Title: aroB (3-dehydroquinate synthase) in Enterococcus faecalis

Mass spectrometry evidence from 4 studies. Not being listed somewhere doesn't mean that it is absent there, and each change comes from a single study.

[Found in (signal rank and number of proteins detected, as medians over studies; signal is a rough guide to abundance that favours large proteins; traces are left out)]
  cultured cells	#430 of 1300 (3 studies, 230 to 440)

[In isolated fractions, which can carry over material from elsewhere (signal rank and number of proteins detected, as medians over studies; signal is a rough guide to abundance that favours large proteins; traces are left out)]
  cultured cells, soluble fraction	#360 of 1500 (1 study)

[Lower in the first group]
  4 h vs 1 h after dilution into fresh BHI — Enterococcus faecalis OG1RF cultures in BHI broth — 2× (n=3)
  6 h vs 1 h after dilution into fresh BHI — Enterococcus faecalis OG1RF cultures in BHI broth — 1.3× (n=3)